# Serum proteome of healthy adults after depletion of abundant proteins (1 to 150 of 300)

Serum from healthy adults served as a reference for normal ranges in a study of multisystem inflammatory syndrome in children. The 14 most abundant serum proteins were removed with an affinity resin before tryptic digestion. Peptides were measured by label-free data-independent acquisition mass spectrometry.

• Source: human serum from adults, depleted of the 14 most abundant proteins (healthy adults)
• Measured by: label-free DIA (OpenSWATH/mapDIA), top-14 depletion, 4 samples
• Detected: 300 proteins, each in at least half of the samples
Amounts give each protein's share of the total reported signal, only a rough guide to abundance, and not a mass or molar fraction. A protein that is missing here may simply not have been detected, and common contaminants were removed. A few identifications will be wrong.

| gene | description | abundance (ppm) |
| --- | --- | --- |
| ALB | Albumin | 390000 |
| C3 | Complement C3 | 83000 |
| APOA1 | Apolipoprotein A-I | 66000 |
| HPX | Hemopexin | 45000 |
| APOB | Apolipoprotein B-100 | 25000 |
| TTR | Transthyretin | 19000 |
| CP | Ceruloplasmin | 18000 |
| SERPINA3 | Alpha-1-antichymotrypsin | 16000 |
| A2M | Alpha-2-macroglobulin | 15000 |
| IGHG1 | Immunoglobulin heavy constant gamma 1 | 15000 |
| A1BG | Alpha-1B-glycoprotein | 15000 |
| TF | Serotransferrin | 14000 |
| IGKC | Immunoglobulin kappa constant | 13000 |
| AHSG | Alpha-2-HS-glycoprotein | 12000 |
| SERPINC1 | Antithrombin-III | 12000 |
| GC | Vitamin D-binding protein | 12000 |
| SERPING1 | Plasma protease C1 inhibitor | 10000 |
| ITIH2 | Inter-alpha-trypsin inhibitor heavy chain H2 | 9500 |
| PLG | Plasminogen | 8400 |
| APOH | Beta-2-glycoprotein 1 | 8100 |
| CFB | Complement factor B | 8100 |
| ITIH4 | Inter-alpha-trypsin inhibitor heavy chain H4 | 7500 |
| SERPINA1 | Alpha-1-antitrypsin | 7500 |
| VTN | Vitronectin | 7400 |
| CFH | Complement factor H | 7400 |
| F2 | Prothrombin | 7200 |
| KNG1 | Kininogen-1 | 7100 |
| CLU | Clusterin | 6500 |
| ITIH1 | Inter-alpha-trypsin inhibitor heavy chain H1 | 6500 |
| HRG | Histidine-rich glycoprotein | 6200 |
| APOA4 | Apolipoprotein A-IV | 6200 |
| HP | Haptoglobin | 6100 |
| C4BPA | C4b-binding protein alpha chain | 4600 |
| FN1 | Fibronectin | 4100 |
| IGHG2 | Immunoglobulin heavy constant gamma 2 | 4000 |
| GSN | Gelsolin | 4000 |
| IGHA1 | Immunoglobulin heavy constant alpha 1 | 3900 |
| AFM | Afamin | 3700 |
| APOA2 | Apolipoprotein A-II | 3700 |
| APOC3 | Apolipoprotein C-III | 3500 |
| APOE | Apolipoprotein E | 2900 |
| AZGP1 | Zinc-alpha-2-glycoprotein | 2800 |
| SERPIND1 | Heparin cofactor 2 | 2500 |
| AGT | Angiotensinogen | 2200 |
| APOD | Apolipoprotein D | 2200 |
| C5 | Complement C5 | 2200 |
| C9 | Complement component C9 | 2100 |
| LRG1 | Leucine-rich alpha-2-glycoprotein | 2100 |
| SERPINF2 | Alpha-2-antiplasmin | 2000 |
| ORM1 | Alpha-1-acid glycoprotein 1 | 1900 |
| PGLYRP2 | N-acetylmuramoyl-L-alanine amidase | 1800 |
| AMBP | Protein AMBP | 1600 |
| RBP4 | Retinol-binding protein 4 | 1500 |
| SERPINF1 | Pigment epithelium-derived factor | 1300 |
| APCS | Serum amyloid P-component | 1300 |
| IGFALS | Insulin-like growth factor-binding protein complex acid labile subunit | 1300 |
| C1S | Complement C1s subcomponent | 1200 |
| PROS1 | Vitamin K-dependent protein S | 1100 |
| C2 | Complement C2 | 1100 |
| IGHM | Immunoglobulin heavy constant mu | 1000 |
| LUM | Lumican | 1000 |
| C8B | Complement component C8 beta chain | 950 |
| C6 | Complement component C6 | 930 |
| LAMB2 | Laminin subunit beta-2 | 920 |
| PON1 | Serum paraoxonase/arylesterase 1 | 920 |
| C7 | Complement component C7 | 860 |
| APOC1 | Apolipoprotein C-I | 860 |
| F12 | Coagulation factor XII | 860 |
| C8A | Complement component C8 alpha chain | 800 |
| ITIH3 | Inter-alpha-trypsin inhibitor heavy chain H3 | 790 |
| KLKB1 | Plasma kallikrein | 790 |
| C1R | Complement C1r subcomponent | 760 |
| CFI | Complement factor I | 760 |
| APOC2 | Apolipoprotein C-II | 750 |
| SERPINA4 | Kallistatin | 740 |
| SERPINA6 | Corticosteroid-binding globulin | 730 |
| CPN2 | Carboxypeptidase N subunit 2 | 680 |
| C1QB | Complement C1q subcomponent subunit B | 680 |
| C1QC | Complement C1q subcomponent subunit C | 670 |
| ORM2 | Alpha-1-acid glycoprotein 2 | 570 |
| C8G | Complement component C8 gamma chain | 550 |
| IGHG3 | Immunoglobulin heavy constant gamma 3 | 520 |
| YWHAG | 14-3-3 protein gamma | 510 |
| ECM1 | Extracellular matrix protein 1 | 470 |
| IGKV3-11 | Immunoglobulin kappa variable 3-11 | 460 |
| SAA4 | Serum amyloid A-4 protein | 430 |
| C1RL | Complement C1r subcomponent-like protein | 390 |
| IGHG4 | Immunoglobulin heavy constant gamma 4 | 350 |
| CNDP1 | Beta-Ala-His dipeptidase | 340 |
| C4BPB | C4b-binding protein beta chain | 330 |
| HSPD1 | 60 kDa heat shock protein, mitochondrial | 320 |
| CPN1 | Carboxypeptidase N catalytic chain | 320 |
| GPLD1 | Phosphatidylinositol-glycan-specific phospholipase D | 320 |
| ATRN | Attractin | 310 |
| IGKV3-20 | Immunoglobulin kappa variable 3-20 | 290 |
| SERPINA7 | Thyroxine-binding globulin | 290 |
| APOM | Apolipoprotein M | 280 |
| FBLN1 | Fibulin-1 | 280 |
| PSMA6 | Proteasome subunit alpha type-6 | 250 |
| HPR | Haptoglobin-related protein | 250 |
| GPX3 | Glutathione peroxidase 3 | 240 |
| JCHAIN | Immunoglobulin J chain | 240 |
| CPB2 | Carboxypeptidase B2 | 240 |
| HABP2 | Factor VII-activating protease | 220 |
| SERPINA5 | Plasma serine protease inhibitor | 220 |
| C1QA | Complement C1q subcomponent subunit A | 220 |
| F10 | Coagulation factor X | 210 |
| ALCAM | CD166 antigen | 200 |
| FETUB | Fetuin-B | 200 |
| SELENOP | Selenoprotein P | 200 |
| RPL7A | Large ribosomal subunit protein eL8 | 190 |
| TLN1 | Talin-1 | 190 |
| FGA | Fibrinogen alpha chain | 180 |
| CLEC3B | Tetranectin | 170 |
| SCIN | Scinderin | 170 |
| ANXA6 | Annexin A6 | 170 |
| F5 | Coagulation factor V | 160 |
| SHBG | Sex hormone-binding globulin | 160 |
| F13B | Coagulation factor XIII B chain | 160 |
| BCHE | Cholinesterase | 150 |
| PRG4 | Proteoglycan 4 | 150 |
| IGFBP3 | Insulin-like growth factor-binding protein 3 | 150 |
| NID1 | Nidogen-1 | 150 |
| F11 | Coagulation factor XI | 150 |
| CFP | Properdin | 140 |
| FCN3 | Ficolin-3 | 140 |
| TRIM25 | E3 ubiquitin/ISG15 ligase TRIM25 | 130 |
| BTD | Biotinidase | 130 |
| IGHD | Immunoglobulin heavy constant delta | 130 |
| IGHA2 | Immunoglobulin heavy constant alpha 2 | 130 |
| SERPINA10 | Protein Z-dependent protease inhibitor | 130 |
| IGHV3-7 | Immunoglobulin heavy variable 3-7 | 130 |
| PZP | Pregnancy zone protein | 130 |
| CLTC | Clathrin heavy chain 1 | 130 |
| CD14 | Monocyte differentiation antigen CD14 | 130 |
| IGKV3-15 | Immunoglobulin kappa variable 3-15 | 120 |
| HSPA8 | Heat shock cognate 71 kDa protein | 120 |
| APOF | Apolipoprotein F | 120 |
| XPO1 | Exportin-1 | 110 |
| WDR1 | WD repeat-containing protein 1 | 110 |
| APOL1 | Apolipoprotein L1 | 100 |
| SND1 | Staphylococcal nuclease domain-containing protein 1 | 100 |
| LGALS3BP | Galectin-3-binding protein | 100 |
| GTF2I | General transcription factor II-I | 100 |
| HSPA4 | Heat shock 70 kDa protein 4 | 99 |
| LBP | Lipopolysaccharide-binding protein | 97 |
| LCAT | Phosphatidylcholine-sterol acyltransferase | 95 |
| CFD | Complement factor D | 93 |
| THBS1 | Thrombospondin-1 | 92 |
| IGHV1-2 | Immunoglobulin heavy variable 1-2 | 90 |

The list is led by classic circulating proteins: complement C3, apolipoproteins A-I and B-100, hemopexin, transthyretin and ceruloplasmin. Because the depletion resin targets albumin, immunoglobulins, transferrin, haptoglobin and alpha-1-antitrypsin, the ranks of these proteins reflect what escaped removal rather than their true abundance.